== XP_020954784.1 (pyruvate kinase PKM isoform X8), Sus scrofa ==

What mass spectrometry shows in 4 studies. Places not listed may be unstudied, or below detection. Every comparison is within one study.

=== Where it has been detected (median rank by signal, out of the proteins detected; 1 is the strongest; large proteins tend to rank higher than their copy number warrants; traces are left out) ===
- muscle satellite cells	rank 14 of 2700 (1 study)
- maxillary alveolar bone	rank 25 of 430 (1 study)
- mandibular alveolar bone	rank 25 of 400 (1 study)
- heart	rank 430 of 1700 (1 study)
- skeletal muscle	rank 610 of 1800 (2 studies, 380 to 840)
- skeletal muscle (thigh)	rank 620 of 1700 (1 study)
- skeletal muscle (upper arm)	rank 680 of 1600 (1 study)

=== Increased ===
- skeletal muscle of domestic pigs; DMD exon 52 deletion vs wild type, younger than 1 week: 2.9× (n=4)